PIM3 Serine/threonine-protein kinase pim-3 in Homo sapiens

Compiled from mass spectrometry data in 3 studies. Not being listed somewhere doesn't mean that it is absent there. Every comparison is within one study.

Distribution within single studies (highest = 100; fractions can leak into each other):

* Jurkat cells 100, A3 cells 70, SUP-B15 cells 68, TANOUE cells 65, down to COG-LL-317 cells 19

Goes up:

* 10 mM FAC with copper vs 10 mM FAC alone [human Huh7 hepatoma cells]: 2.3-fold (n=4)
* 8 uM Bortezomib (4 h) vs untreated, senescent cells [human IMR90 lung fibroblasts]: quantified only in Senescent + Bortezomib (n=4)